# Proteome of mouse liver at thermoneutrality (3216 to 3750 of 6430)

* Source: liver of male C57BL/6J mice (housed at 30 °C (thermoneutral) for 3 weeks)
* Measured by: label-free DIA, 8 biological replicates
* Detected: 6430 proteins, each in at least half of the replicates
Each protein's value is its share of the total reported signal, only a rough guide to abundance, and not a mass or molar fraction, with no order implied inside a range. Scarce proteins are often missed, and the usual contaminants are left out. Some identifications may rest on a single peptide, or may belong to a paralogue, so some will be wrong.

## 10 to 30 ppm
* Abca1
* Abcb6
* Abcb8
* Abcd2
* Abhd15
* Abhd16a
* Acp2
* Actr10
* Adam10
* Adck5
* Agfg2
* Ago1
* Ago3/Ago2/Ago1
* Ak1
* Akap13
* Aldh18a1
* Alkbh3
* Als2
* Amy1
* Angptl3
* Ankle2
* Aox2
* Ap3m1
* Apod
* Appl1
* Arf2
* Arfgap3
* Arfgef1
* Arfgef2
* Arhgdig
* Arhgef2
* Arhgef7
* Armc10
* Armt1
* Arpin
* Arrb1
* Asns
* Aspa
* Atp6v0a1
* Atpaf2
* Atrx
* B4galt1
* Bag1
* Bcas2
* Bcl7c
* Bclaf1
* Bcs1l
* Bin2/Bin1/Amph
* Birc6
* Bles03
* Bloc1s4
* Bnip3l
* Borcs5
* Borcs8
* Brap
* Bsdc1
* Bzw2
* C2cd2l
* C5
* C8b
* C9
* Calcrl
* Carm1
* Cask
* Cbx1
* Ccar2
* Ccdc167
* Ccdc43
* Ccdc6
* Ccdc90b
* Ccdc93
* Ccz1
* Cd163
* Cd68
* Cd74
* Cdc42ep4
* Cdipt
* Cdk5
* Cdkn2aip
* Cdkn2c
* Cebpa
* Cep63
* Cert1
* Cfdp1
* Cgnl1
* Chchd1
* Chchd4
* Chil3
* Chmp1a
* Chmp5
* Chrne
* Ciao2b
* Clec3b
* Clns1a
* Cmtm4
* Cnih4
* Cnot10
* Coch
* Commd1
* Commd4
* Commd7
* Comtd1
* Coq4
* Coq5
* Coro1a
* Cox17
* Cox7a1
* Cpm
* Creb1
* Cript
* Crppa
* Crygd/Cryga/Cryge/…
* Cryzl1
* Csnk1a1
* Csnk1d
* Cstf3
* Ctif
* Ctnnbl1
* Ctso
* Cuta
* Cyb5d2
* Cyp2u1
* D17h6s53e
* Daam1
* Dab2
* Dcaf13
* Ddx18
* Ddx51
* Dffa
* Dgat1
* Dguok
* Dhodh
* Dhx30
* Dhx36
* Dmac2l
* Dnajb1
* Dnajb2
* Dnajc25
* Dnlz
* Dop1b
* Dpp9
* Dpt
* Dtnb
* Dync1li2
* Dynll1
* Ears2
* Efr3a
* Eif2ak2
* Eif2b1
* Elp3
* Elp5
* Eng
* Ensa
* Epb42
* Epdr1
* Epm2aip1
* Esrp2
* Exoc6b
* Exoc7
* Exosc3
* Exosc4
* Exosc6
* F5
* Fabp7
* Faf1
* Fam107b
* Fam114a1
* Fam114a2
* Fam210b
* Fam98a
* Fam98b
* Farp2
* Fars2
* Fbln1
* Fcer1g
* Fhl1
* Folr2
* Frk
* Fundc2
* Fxr2
* Fyco1
* Gabarap
* Galc
* Gatb
* Gde1
* Ggh
* Gid8
* Glg1
* Gmpr2
* Gna13
* Gnl1
* Gnpda1
* Golga4
* Golga7
* Golim4
* Gosr1
* Grcc10
* Gripap1
* Grtp1
* Gtf2a1
* Gtpbp4
* Guf1
* H2-Aa
* H2-Ab1
* Hcls1
* Helz2
* Hfe
* Hip1r
* Hk1
* Hmox1
* Hook2
* Hpn
* Hsbp1
* Iba57
* Igfbp7
* Ighv1-62-3/Ighv1-72
* Ik
* Ilkap
* Inpp5b
* Insr
* Ipo8/Ipo7
* Ipo9
* Irf2bp2
* Irgq
* Isyna1
* Jagn1
* Kdsr
* Kif13a
* Kif21a
* Klc1/Klc4
* Klhdc7a
* Kpna2
* Kras
* Ktn1
* Lamtor3
* Larp7
* Lcat
* Ldhb
* Lgals3
* Lims2/Lims1
* Lmf2
* Lnpk
* Lrba
* Lrrc40
* Lrrc57
* Luzp1
* Lyar
* Lztfl1
* Magix
* Man2c1
* Map2k6
* Map7d1
* Masp1
* Mbd2
* Mcrip2
* Mcts2/Mcts1
* Meak7
* Mff
* Mfn2
* Mgst3
* Micu1
* Mmgt1
* Mms19
* Mob2
* Mob4
* Mon2
* Mrpl1
* Mrpl2
* Mrpl21
* Mrpl27
* Mrpl3
* Mrpl44
* Mrpl47
* Mrpl48
* Mrpl57
* Mrps14
* Mrps17
* Mrps26
* Mrtfb
* Mrto4
* Msi2
* Mtmr6
* Mtpap
* Mtres1
* Mul1
* Mvd
* Myef2
* Myl9
* Myo9b
* Naaa
* Nadk
* Nae1
* Ncbp1
* Ndrg1
* Ndufaf7
* Nek9
* Nelfa
* Nemf
* Neu1
* Nfia
* Nfix
* Nfyc
* Ngp
* Nhp2
* Nid2
* Nisch
* Npl
* Nrbp1
* Ntpcr
* Nubp2
* Nubpl
* Nudcd1
* Nudt9
* Nup155
* Nup35
* Nup62
* Otud4
* Otulin
* P01638 (Ig kappa chain V-V region L6)
* P01746 (Ig heavy chain V region 93G7)
* P04940 (Ig kappa chain V-VI region NQ2-17.4.1)
* Pard3
* Parp14
* Parp3
* Pdcd2
* Pdcl3
* Pds5a
* Pex11b
* Pgap1
* Phactr4
* Phldb2
* Pik3c3
* Pik3r4
* Pisd
* Pitpnc1
* Pkn2
* Pla2g6
* Plekha6
* Plvap
* Podxl
* Polr2c
* Ppfibp1
* Ppih
* Ppp1r12b/Ppp1r12a
* Ppp1r21
* Ppp1r8
* Ppp2r1b
* Ppp4c
* Ppp4r3a
* Pqbp1
* Prkaa1
* Prpf38a
* Prrc2a
* Prune1
* Psme3ip1
* Psmg2
* Psph
* Ptpn23
* Pxdc1
* Pyurf
* Q6PIU9 (Uncharacterized protein FLJ45252 homolog)
* Q91WE4 (UPF0729 protein C18orf32 homolog)
* Q9D9H8 (Mitochondrial protein C2orf69 homolog)
* Rab43
* Rab4a
* Rabep2
* Rabgef1
* Rad21
* Rae1
* Ranbp10
* Rap2a
* Rars2
* Rbbp7
* Rbm15
* Rbm42
* Rcc2
* Rcn1
* Rcn2
* Rdh10
* Reep3
* Reep5
* Rela
* Retreg3
* Rfk
* Rnaseh2a
* Rnf13
* Rnf5
* Rnmt
* Rock1
* Rock2
* Rpap3
* Rpl22l1
* Rpp25l
* Rps6ka1/Rps6ka3
* Rps6kb2
* Rpusd3
* Rraga
* Rrs1
* Rtp3
* Rufy1
* Rundc3a
* Safb2
* Sart1
* Sbf1
* Scamp4
* Scfd2
* Scyl2
* Sdf2
* Seh1l
* Selenos
* Septin4
* Serpina3n
* Serpinh1
* Sf3b4
* Sf3b6
* Sh2b1
* Sh3glb2
* Shoc2
* Shroom1
* Sidt2
* Sigirr
* Sil1
* Skic3
* Slc12a7
* Slc25a16
* Slc25a17
* Slc25a25
* Slc27a4
* Slc30a1
* Slc35a3
* Slc35d1
* Slc39a7
* Slc4a4
* Slc8a2
* Slco1a4/Slco1a1
* Slco2a1
* Sltm
* Smad1
* Smap
* Smarca2
* Smarca5
* Smarcb1
* Smim20
* Smndc1
* Smpd2
* Snf8
* Snrnp40
* Spag7
* Spart
* Spast
* Spg7
* Spryd4
* Spryd7
* Sra1
* Srd5a1
* Srp9
* Srxn1
* Stab1
* Stam2
* Stat5a/Stat5b
* Stat6
* Stk24
* Stx18
* Supv3l1
* Susd2
* Synrg
* Tapt1
* Tars2
* Tasor
* Tatdn1
* Tbc1d17
* Tbc1d8b
* Tbcc
* Tcea3
* Tcf25
* Thbs1
* Thoc1
* Thumpd3
* Timm10b
* Tlcd4
* Tmem43
* Tmem70
* Tmem97
* Tmprss6
* Tnpo3
* Trafd1
* Trmt5
* Tsc22d2/Tsc22d1/Tsc22d3
* Tspan31
* Ttbk2/Ttbk1
* Ttc39b
* Tubg1
* Txlna
* Tymp
* Tysnd1
* Ubac1
* Ube2g1
* Ube2l6
* Ubfd1
* Ubtf
* Uck1
* Unc45a
* Uqcc4
* Usp15
* Usp7
* Vamp7
* Vars2
* Vma22
* Vps11
* Vps35l
* Vps4a
* Vrk3
* Washc1
* Washc5
* Wbp11
* Wdr18
* Wdr5
* Wdr82
* Wdtc1
* Wrnip1
* Xpot
* Ybx3
* Yif1b
* Yipf4
* Ythdf1/Ythdf3/Ythdf2
* Zbtb20
* Zc3h11a
* Zc3h18
* Zcchc8
* Zfand6
* Zfr
* Zfyve21
* Znf326
* Znf598
* Zranb2